Danio rerio Alanine--tRNA ligase (aars2) [A0A8M1Q6V5]

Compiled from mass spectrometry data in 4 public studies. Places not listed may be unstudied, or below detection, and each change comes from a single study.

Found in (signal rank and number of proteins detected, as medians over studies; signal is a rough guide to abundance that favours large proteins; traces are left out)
• ventricle | #1400 of 5000 (1 study)
• atrium | #1700 of 5300 (1 study)
• PAC2 cells | #2600 of 6400 (1 study)
• sperm | #2700 of 4700 (1 study)
• larval trunk | #3700 of 6800 (1 study)